CCP110 (Centriolar coiled-coil protein of 110 kDa) in Homo sapiens

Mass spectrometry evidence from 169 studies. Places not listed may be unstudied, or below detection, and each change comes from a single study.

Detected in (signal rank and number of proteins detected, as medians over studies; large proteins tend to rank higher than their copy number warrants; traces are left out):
- soleus muscle; no. 170 of 5800 (1 study)
- COR-L24 cells; no. 1100 of 8500 (1 study)
- Merkel cell carcinoma xenograft tumor (Homo sapiens with Mus musculus); no. 2100 of 11000 (1 study)
- D283 Med cells; no. 2500 of 9600 (1 study)
- midbrain organoids; no. 1300 of 2500 (1 study)
- BeWo b30 cells; no. 1600 of 3400 (1 study)
- RC-K8 cells; no. 2500 of 7800 (1 study)
- RKO cells; no. 2600 of 7200 (2 studies, 2500 to 2600)
- OCI-Ly1 cells; no. 2800 of 7900 (1 study)
- HEK293 Flp-In cells; no. 2900 of 8400 (1 study)
- JJN-3 cells; no. 2900 of 8400 (1 study)
- small airway; no. 1600 of 2600 (1 study)
- KCNR cells; no. 3100 of 8700 (1 study)
- Flp-In 293 cells; no. 3000 of 7700 (1 study)
- PANC-1 cells; no. 3000 of 7800 (3 studies, 2600 to 5600)
- NALM-6 cells; no. 3000 of 8100 (1 study)
- MAST109 cells; no. 3200 of 8700 (1 study)
- skeletal muscle fibers; no. 2000 of 3200 (1 study)
- iPSC-derived neural cells; no. 3200 of 8300 (1 study)
- KBM-7 cells; no. 3100 of 7500 (1 study)
- NCI-H929 cells; no. 3400 of 8500 (1 study)
- iPSC-derived neuronal cells; no. 3200 of 7600 (1 study)
- head and neck squamous cell carcinoma tumor; no. 3700 of 9200 (1 study)
- induced neurons; no. 3500 of 8000 (2 studies, 3200 to 3800)
- PeTa cells; no. 2400 of 3700 (1 study)
- AML cells; no. 3300 of 6600 (1 study)
- Mast97 cells; no. 3800 of 8700 (1 study)
- MM.1S cells; no. 3800 of 8300 (1 study)
- white matter; no. 3500 of 6900 (1 study)
- prefrontal cortex; no. 4000 of 8500 (1 study)
- A375 cells; no. 3900 of 7900 (2 studies, 3000 to 4800)
- WaGa cells (Homo sapiens with Merkel cell polyomavirus); no. 2800 of 4200 (1 study)
- SH-SY5Y cells; no. 4200 of 9000 (6 studies, 3100 to 6400)
- HAP1 cells; no. 3900 of 8100 (4 studies, 1000 to 5900)
- glioma stem cells; no. 4100 of 8500 (2 studies, 3400 to 4800)
- LP-1 cells; no. 4000 of 8100 (1 study)
- prostate cancer organoids; no. 3700 of 7100 (1 study)
- cerebral organoids; no. 4000 of 7800 (1 study)
- Jurkat cells; no. 3900 of 7500 (8 studies, middle half 3300 to 4600)
- brain organoids (Homo sapiens with Oropouche virus); no. 3400 of 5200 (1 study)
- GSC456 glioblastoma stem cells; no. 4000 of 7000 (1 study)
- MEG-01 cells; no. 4100 of 7400 (1 study)
- HEK293 cells; no. 4500 of 8500 (10 studies, middle half 3500 to 5500)
- OPM-2 cells; no. 4400 of 8100 (1 study)
- T-ALL cells; no. 4200 of 7500 (1 study)
- K562 cells; no. 4300 of 7800 (6 studies, 2000 to 5400)
- HEK293T cells; no. 4400 of 7800 (7 studies, 2700 to 5900)
- IMR-90 cells; no. 4600 of 8800 (1 study)
- 1321N1 cells; no. 5100 of 11000 (1 study)
- SK-N-BE(2) cells; no. 4300 of 7600 (1 study)
- HaCaT cells; no. 4600 of 8400 (1 study)
- BT-549 cells; no. 4400 of 7500 (1 study)
- iPSC-derived dopaminergic neurons; no. 4800 of 8800 (1 study)
- NCI-H660 cells; no. 5000 of 9500 (1 study)
- MCF7 cells; no. 4700 of 8600 (3 studies, 4100 to 5500)
- NB1 cells; no. 4700 of 8300 (2 studies, 2900 to 6500)
- HCT116 cells; no. 5200 of 9900 (2 studies, 4800 to 5500)
- MDA-MB-231 cells; no. 5000 of 9500 (2 studies, 3600 to 6500)
- MD55A3 cells; no. 4600 of 7700 (1 study)
- U1 cells (Homo sapiens with Human immunodeficiency virus 1); no. 4200 of 6400 (1 study)
- lymphoma cell lines; no. 5100 of 9100 (1 study)
- HFFF-TERT fibroblasts; no. 4500 of 6900 (2 studies, 3700 to 5300)
- K029A cells; no. 4400 of 6600 (1 study)
- HFFF-TERT fibroblasts (Homo sapiens with Vaccinia virus); no. 4500 of 6900 (2 studies, 3800 to 5200)
- SUM159PT cells; no. 4600 of 7200 (1 study)
- U937 cells; no. 4500 of 6800 (2 studies, 4300 to 4700)
- MDA-MB-468 cells; no. 5700 of 11000 (1 study)
- Flp-In T-REx 293 cells; no. 5000 of 8300 (1 study)
- Huh7 cells; no. 5700 of 11000 (1 study)
- induced pluripotent stem cells; no. 4600 of 7100 (1 study)
- T-REx-293 cells; no. 5200 of 8900 (1 study)
- SK-MEL-28 cells; no. 5800 of 11000 (1 study)
- NCI-H2030 cells; no. 4900 of 7900 (1 study)
- LS1034 cells; no. 5000 of 7900 (1 study)
- TIG-3 cells; no. 4600 of 6700 (1 study)
- U-87 MG cells; no. 4900 of 7400 (1 study)
- A431 cells; no. 5100 of 7900 (1 study)
- MV4-11 cells; no. 4900 of 7400 (1 study)
- mesenchymal stem cells; no. 5000 of 7500 (1 study)
- GAMG cells; no. 5000 of 7400 (1 study)
- medulloblastoma; no. 5200 of 7700 (2 studies, 4800 to 5600)
- Ewing sarcoma cells; no. 5100 of 7300 (1 study)
- SEM cells; no. 5400 of 8100 (1 study)
- 22Rv1 cells; no. 5100 of 7300 (1 study)
- BLM cells; no. 5300 of 7700 (1 study)
- U2OS cells; no. 5800 of 8700 (1 study)
- embryoid bodies; no. 5900 of 9000 (1 study)
- medulloblastoma tumor; no. 5700 of 8300 (1 study)
- HT-1080 cells; no. 6000 of 8900 (1 study)
- LS180 cells; no. 6600 of 11000 (1 study)
- foreskin fibroblasts; no. 6200 of 9000 (1 study)
- embryonic stem cells; no. 6300 of 9300 (2 studies, 6100 to 6500)
- PC-3 cells; no. 6200 of 9000 (1 study)

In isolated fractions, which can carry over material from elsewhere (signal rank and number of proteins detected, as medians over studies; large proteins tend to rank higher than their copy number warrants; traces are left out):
- KE-37 cells, centrosomes; no. 670 of 3000 (1 study)
- MCF-12F cells, mitochondria; no. 560 of 2100 (1 study)

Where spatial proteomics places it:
- nucleus (UniProt gives cytoplasm and cytoskeleton); U2OS cells, CFBE41o- cells
- centrosome; HEK293 cells

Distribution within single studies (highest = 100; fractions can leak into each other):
- haematopoietic and lymphoid cancer cell lines 100, autonomic ganglia cancer cell lines 82, bone cancer cell lines 74, urinary tract cancer cells 67, down to thyroid cancer cells 36
- HCC70 cells 100, LCC2 cells 90, MCF7 cells 77, BT-549 cells 75, down to SK-BR-3 cells 43
- RKO cells 100, induced pluripotent stem cells 39, HT-29 cells 31
- COR-L24 cells 100, TT cells 3, KYSE-270 cells 2, SU.86.86 cells 1
- Jurkat cells 100, NCI-H2030 cells 59, K562 cells 56, A431 cells 56, down to NCI-H1975 cells 25
- PANC-1 cells 100, SW1990 cells 26, MIA PaCa-2 cells 16, Panc 10.05 cells 11
- MCF-12F cells mitochondria 100, T47D cells mitochondria 15, MDA-MB-231 cells mitochondria 5

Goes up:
- human A375 melanoma cells | gemcitabine (20 nM, 24 h) vs untreated | 1.9x (n=3)
- 10-week cortical organoids differentiated from human induced pluripotent stem cells vs human induced pluripotent stem cells (UCLiOO017-A-1 line) | cortical organoids (IDMA medium) vs undifferentiated iPSCs | 6.2x (n=3)
- 10-week cortical organoids differentiated from human induced pluripotent stem cells vs human induced pluripotent stem cells (UCLiOO017-A-1 line) | cortical organoids (BrainPhys medium) vs undifferentiated iPSCs | 3.5x (n=3)
- cultured human cells | covalent PIN1 inhibitor CL71 vs DMSO | 1.6x (n=2)
- cultured human cells | covalent PIN1 inhibitor CL74 vs DMSO | 1.6x (n=2)
- cultured human cells (FamB set) | Torin plus CK2 inhibitor vs Torin alone | 1.4x (n=4)
- human neural stem cells differentiated in culture for 14 days vs human neural stem cells in culture | 14 days of differentiation (PBS) vs undifferentiated | 1.5x (n=3)
- human HCT116 colorectal cancer cells | BRG1 knockout after 8 months vs early time point | 1.3x (n=2)
- human HEK293T cells | chronic heat stress 39 °C for 1 day vs 37 °C, Hsp90β knockout | 1.5x (n=3)
- human HEK293T cells | chronic heat stress 39 °C for 4 days vs 37 °C, Hsp90β knockout | 1.6x (n=3)
- human HMC3 microglial cells | Torin2 (24 h) vs DMSO | 1.7x (n=3)
- human HT-1080 cells | NCGC-6782 (1 µM, 24 h) vs DMSO | 2.4x (n=4)
- human hiPSC-derived Ngn2-induced neurons vs human hiPSCs | Ngn2-induced neurons (18 days) vs hiPSCs | 14x (n=2)
- H9 human embryonic stem cells differentiating into induced neurons by NGN2 induction | day 4 vs day 0 of neuronal differentiation | 2.7x (n=2)
- H9 human embryonic stem cells differentiating into induced neurons by NGN2 induction | day 6 vs day 0 of neuronal differentiation | 3.1x (n=2)
- H9 human embryonic stem cells differentiating into induced neurons by NGN2 induction | day 8 vs day 0 of neuronal differentiation | 3.9x (n=2)
- H9 human embryonic stem cells differentiating into induced neurons by NGN2 induction | day 10 vs day 0 of neuronal differentiation | 5.1x (n=2)
- H9 human embryonic stem cells differentiating into induced neurons by NGN2 induction | day 12 vs day 0 of neuronal differentiation | 5.1x (n=2)
- human iPSC-derived cells carrying doxycycline-inducible NGN2, cultured feeder-free | day 7 of neuronal induction vs undifferentiated iPSCs | 4.6x (n=3)
- human iPSC-derived cells carrying doxycycline-inducible NGN2, cultured feeder-free | day 14 of neuronal induction vs undifferentiated iPSCs | 4.1x (n=3)
- human KOLF2.1J iPSCs differentiated into neurons in culture | day 10 of neuronal differentiation vs undifferentiated iPSCs | 3.4x (n=5)
- human KOLF2.1J iPSCs differentiated into neurons in culture | day 14 of neuronal differentiation vs undifferentiated iPSCs | 3.7x (n=5)
- human KOLF2.1J iPSCs differentiated into neurons in culture | day 21 of neuronal differentiation vs undifferentiated iPSCs | 3.3x (n=5)
- human KOLF2.1J iPSCs differentiated into neurons in culture | day 28 of neuronal differentiation vs undifferentiated iPSCs | 3.4x (n=5)
- human Ff-I01 iPSCs differentiated into hepatocyte-like cells in 2D culture | day 13 of differentiation vs day 0 iPSCs | 69x (n=3)
- early-stage non-small cell lung cancer tumours | large cell neuroendocrine carcinoma vs adenocarcinoma | 1.8x (n=10)
- human RPE1 cells arrested in G1 with palbociclib | enlarged cells vs contact-inhibited cells, both in palbociclib for 6 days | 2x (n=3)

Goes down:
- human 1BR3-hTERT immortalized fibroblasts | 6 Gy irradiation (48 h) vs untreated, in PBRM1 knockout cells | 1.4x (n=2)
- human A375 melanoma cells | gemcitabine plus JNK-IN-8 vs gemcitabine alone | 1.8x (n=3)
- human clear cell renal cell carcinoma (ccRCC) cell line cells | STBD1 siRNA knockdown vs control siRNA | 2.4x (n=3)
- human CD4+ T cells infected in vitro with wild-type HIV-1 | tazemetostat vs DMSO, wild-type HIV-1 infection | 1.7x (n=6)
- FACS-sorted erythroid cells from in vitro differentiation of human CD34+ hematopoietic stem and progenitor cells | orthochromatic stage vs polychromatophilic stage | 1.6x (n=4)
- laser-microdissected epithelial cells from human fallopian tube lesions and high-grade serous carcinoma | p53 signature vs FOXJ1-negative epithelium | 2x (n=5)
- patient-derived GNS166 glioma stem cells cultured as adherent neural stem cell cultures | 5 µM FRB44 vs untreated | 1.5x (n=4)
- human Flp-In T-REx HEK293 cells inducibly expressing V5-FLAG-tagged GCase or empty vector | E326K GCase overexpression vs empty vector | 1.3x (n=2)
- human Flp-In T-REx HEK293 cells inducibly expressing V5-FLAG-tagged GCase or empty vector | L444P GCase overexpression vs empty vector | 1.3x (n=2)
- human HEK293T cells | cysteine-free medium vs complete medium (24 h) | 1.5x (n=4)
- human HEK293T cells | MG132 vs DMSO in cysteine-free medium | 1.6x (n=4)
- human HFFF-TERT telomerase-immortalised foreskin fibroblasts | MVA infection with cytosine arabinoside (18 h) vs mock-infected | 1.4x (n=2)
- proliferative early-passage human IMR90 lung fibroblasts | Inflachromene (5 days) vs untreated | 1.9x (n=3)
- human iPSC-derived (KOLF2.1J) neurons differentiated for 21 days | H1N1 (MOI 5, 5 days) vs mock infection | 1.8x (n=3)
- immortalized human KM155C25 skeletal muscle satellite cells | differentiation day 4 (96 h) vs proliferating myoblasts (day -1) | 1.4x (n=3)
- human MCF7 breast cancer cells | tamoxifen-resistant (TAMR) cells with 4-hydroxytamoxifen vs parental cells in normal medium | 1.5x (n=3)
- human MDA-MB-231 breast cancer cells | palbociclib (7 days) vs DMSO, in serum-containing medium | 1.3x (n=2)
- human MDA-MB-231 breast cancer cells | palbociclib (7 days) vs DMSO, serum-free medium for the last 24 h | 1.5x (n=3)
- human MOLM-14 acute myeloid leukemia cells | crenolanib plus HPI-1 combination vs DMSO control | 1.3x (n=3)
- human OMM2.5 uveal melanoma cells expressing Cas9 with a doxycycline-inducible CDS2 sgRNA | doxycycline-induced CDS2 knockout vs DMSO vehicle | 1.5x (n=3)
- human OV231 ovarian cancer cells | wheldone (1 µM, 24 h) vs DMSO | 2x (n=3)
- human OV81.2 ovarian cancer cells | wheldone (1 µM, 24 h) vs DMSO | 1.7x (n=3)
- human PANC-1 pancreatic cancer cells | PRLX-93936 (500 nM, 10 h) vs DMSO | 1.6x (n=3)
- human WaGa Merkel cell carcinoma cells | TA shRNA knockdown vs wild type (10 days) | 1.5x (n=3)

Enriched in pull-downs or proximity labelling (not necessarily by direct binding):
- streptavidin pull-downs from human cells expressing miniTurbo-OPTN-GFP | biotin labeling vs no biotin, both after bafilomycin A1 pretreatment | 12x (n=4)
- streptavidin pull-downs of BioID-labelled proteins from human Flp-In T-REx 293 cells | PIH1D1 BioID vs EGFP BioID, starvation | 2.6x (n=3)
- streptavidin pull-downs of biotinylated proteins from human HAP1 cells | TurboID-PARP7 pull-down vs parental cells without TurboID | 14x (n=3)
- anti-FLAG pull-downs from human HCT116 colon cancer cells | FLAG-MAPK1 pull-down vs empty vector pull-down | 5.1x (n=6)
- co-immunoprecipitations from human HEK293 cells | PLPBP co-immunoprecipitation vs control IgG | quantified only in PLPBP IP (n=4)
- streptavidin pull-downs of biotinylated proteins from human Flp-In T-REx HEK293 cells | TurboID-SCAPER pull-down vs untagged cells, both with combretastatin A4 | 2.9x (n=2)
- streptavidin pull-downs of biotinylated proteins from lentivirally transduced human HEK293 cells | cytosolic IDE-TurboID vs MTS-Ova TurboID control, both with biotin | 6x (n=4)
- streptavidin pull-downs of biotinylated proteins from human HEK293 DPP9 knockout Flp-In T-REx cells | HA-miniTurboID-DPP9 S730A pull-down vs cells without bait, both with thapsigargin | 9.6x (n=2)
- streptavidin pull-downs from human HEK293T cells transiently expressing BirA* fusion proteins | BirA*-PHF21A pull-down vs BirA*-NLS | quantified only in PHF21A bait (n=3)
- human 293T cells | organic solvent extraction followed by Ti4+-IMAC capture vs total cell lysate | quantified only in Ti4+-IMAC capture (n=3)
- anti-GFP pull-downs from human HEK293T cells transiently expressing GFP-fusion proteins | GFP-TRIB3 pull-down vs GFP alone | 11x (n=3)
- anti-GFP pull-downs from human HEK293T cells transiently expressing GFP-fusion proteins | GFP-TRIB3 N-terminal deletion pull-down vs GFP alone | 10x (n=3)
- anti-GFP pull-downs from human HEK293T cells transiently expressing GFP-fusion proteins | GFP-TRIB3 C-terminal deletion pull-down vs GFP alone | 17x (n=3)
- streptavidin pull-downs from human HEK293T (Flp-In T-REx 293) cells with tetracycline-induced expression of the biotin ligase BirA*, grown with biotin | PSMC2-BirA* pull-down vs BirA* alone | 5.4x (n=4)
- BioID streptavidin pull-downs from human HEK293T cells | TRMT112-BirA* pull-down vs eGFP-BirA* | 3x (n=5)
- BioID1 streptavidin pull-downs from human HEK293T cells | BioID1-LRRK2 pull-down vs BioID1 tag alone | 7.5x (n=8)
- anti-FLAG pull-downs from human HKE3 colon cancer cells | FLAG-MAPK1 pull-down vs empty vector pull-down | 5.1x (n=6)
- anti-FLAG pull-downs from human HKE3 colorectal cancer cells | FLAG-PRKD1 pull-down vs empty vector pull-down | 6.3x (n=6)
- anti-AAK1 immunoprecipitates from human hTERT RPE1 cells | anti-AAK1 IP from wild-type vs AAK1 knockout cells | 4.8x (n=4)
- centrosome-bait immunoprecipitates from iPSC-derived human neurons (day 40) | CP110 pull-down vs no-antibody control | quantified only in CP110 (n=4)
- streptavidin BioID pull-downs from human LX-2 hepatic stellate cells | BirA-TAZ pull-down vs BirA empty | 3.5x (n=3)
- streptavidin pull-downs from human NB4 promyelocytic leukemia cells differentiated with ATRA for 7 days | BirA-KINDLIN3 vs wild type, both with biotin | quantified only in BirA-KINDLIN3 + biotin (n=3)
- streptavidin pull-downs from human RPMI8226 cells expressing TurboID-CSN5 | TurboID-CSN5 with biotin vs without biotin | 4.2x (n=3)

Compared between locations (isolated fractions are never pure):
- Homo sapiens CD4+ T cells | membrane/organelle fraction vs cytosol, resting cells | 1.9x lower (n=3)
- laser-microdissected epithelial cells from human fallopian tube lesions and high-grade serous carcinoma | FOXJ1-positive vs FOXJ1-negative epithelium | 2.3x higher (n=25)
- human HEK293T cells expressing cleavable epitope-tagged SEC61b | microsomes vs cell lysate | 1.9x higher (n=3)
- Homo sapiens | RKO cells vs iPSCs | 2.5x higher (n=3)

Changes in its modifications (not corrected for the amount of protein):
- K10 acetylation (O43303): human HAP1 cells | HDAC3 knockout with catalytically inactive HDAC3 vs wild type | 1.6x lower (n=3)
- S170 phosphorylation (O43303): human NCI-H358 lung cancer cells | MRTX1257 (72 h) vs DMSO | 1.6x lower (n=4)
- S170 phosphorylation (O43303): human MIA PaCa-2 pancreatic cancer cells | MRTX1257 (24 h) vs DMSO | 1.3x lower (n=4)
- S170 phosphorylation (O43303): human PANC-1 pancreatic carcinoma cells | vvDD-IL2 vaccinia virus infection vs mock | 1.3x lower (n=4)
- S170 phosphorylation (O43303): human pluripotent stem cells differentiating into cerebral organoids | 8 days vs 0 min of differentiation | 2.4x higher (n=4)
- S366 phosphorylation (O43303): human MIA PaCa-2 cells | 10% serum (10 min) vs untreated | 3.7x lower (n=4)
- S366 phosphorylation (O43303): human ML-1 cells | 10% serum (10 min) vs untreated | 14x lower (n=4)
- S366 phosphorylation (O43303): human OVCAR5 ovarian cancer cells | cisplatin for 24 h vs untreated, V5 control cells | 1.8x higher (n=4)
- S366 phosphorylation (O43303): human PANC-1 pancreatic carcinoma cells | vvDD-IL2 vaccinia virus infection vs mock | 1.5x lower (n=4)
- S366 phosphorylation (O43303): human RPE-1 retinal pigment epithelial cells | DYRK1A(WT)-SFB overexpression vs parental | 1.8x lower (n=4)
- S366 phosphorylation (O43303): human RPE-1 retinal pigment epithelial cells | kinase-dead DYRK1A(K188R)-SFB vs wild-type DYRK1A-SFB overexpression | 1.8x higher (n=4)
- S370 phosphorylation (O43303): human ML-1 cells | 10% serum (10 min) vs untreated | 16x lower (n=4)
- S372 phosphorylation (O43303): human cardiac myocytes (HCM) in culture | 10% serum (10 min) vs untreated | 1.5x lower (n=4)
- S372 phosphorylation (O43303): human HaCaT cells | 10% serum (10 min) vs untreated | 160x lower (n=4)
- S372 phosphorylation (O43303): human HEK293 cells | 14H SGK inhibitor vs DMSO, both with IGF1 | 1.4x lower (n=3)
- S372 phosphorylation (O43303): human PANC-1 pancreatic carcinoma cells | vvDD-IL2 vaccinia virus infection vs mock | 1.4x lower (n=4)
- S372 phosphorylation (O43303): human RPE-1 retinal pigment epithelial cells | DYRK1A(WT)-SFB overexpression vs parental | 1.6x lower (n=4)
- S372 phosphorylation (O43303): human RPE-1 retinal pigment epithelial cells | kinase-dead DYRK1A(K188R)-SFB vs wild-type DYRK1A-SFB overexpression | 1.6x higher (n=4)
- S372 phosphorylation (O43303): human pluripotent stem cells differentiating into cerebral organoids | 8 days vs 0 min of differentiation | 2x higher (n=4)
- S400 phosphorylation (O43303): human 5637 bladder cancer cells | hypoxia and glucose deprivation vs normoxia and glucose-replete | 3.1x lower (n=3)
- S400 phosphorylation (O43303): human DLD-1 cells | 10% serum (10 min) vs untreated | 1.7x lower (n=4)
- S400 phosphorylation (O43303): human ML-1 cells | 10% serum (10 min) vs untreated | 1.9x lower (n=4)
- S551 phosphorylation (O43303): human DLD-1 cells | 10% serum (10 min) vs untreated | 2.9x lower (n=4)
- S551 phosphorylation (O43303): FACS-sorted erythroid cells from in vitro differentiation of human CD34+ hematopoietic stem and progenitor cells | orthochromatic stage vs polychromatophilic stage | 3.1x lower (n=4)
- S641 phosphorylation (O43303): human OVCAR5 ovarian cancer cells | cisplatin for 24 h vs untreated, V5-CT45 cells | 2.3x lower (n=4)
- S641 phosphorylation (O43303): human retinal pigment epithelial cells | USP7 inhibitor (4 h) vs untreated | 2.1x lower (n=2)
- S641 phosphorylation (O43303): human RPE1 epithelial cells | DYRK1B-SFB overexpression (doxycycline, 36 h) vs DYRK1B control line | 1.4x higher (n=2)
- S641 phosphorylation (O43303): differentiated human SGBS adipocytes at day 12 | 2 µM rosiglitazone vs solvent control | 2x lower (n=4)